# PF3D7_1326800, Syntaxin, Qa-SNARE family in Plasmodium falciparum

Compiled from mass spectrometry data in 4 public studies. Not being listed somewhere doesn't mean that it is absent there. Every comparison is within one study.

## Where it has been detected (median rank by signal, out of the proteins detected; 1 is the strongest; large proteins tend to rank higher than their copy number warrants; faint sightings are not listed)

gametocytes | no. 1400 of 4300 (1 study)
cultured cells | no. 2200 of 3800 (2 studies, 2100 to 2400)
asexual blood stage (Plasmodium falciparum with Homo sapiens) | no. 3800 of 5900 (1 study)

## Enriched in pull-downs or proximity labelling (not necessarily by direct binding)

rapalog-induced miniTurbo recruitment to PfVAP vs no rapalog, in streptavidin pull-downs from Plasmodium falciparum 3D7 blood-stage parasites expressing 2xFKBP-PfVAP and FRB-miniTurbo: 2.4× (n=3)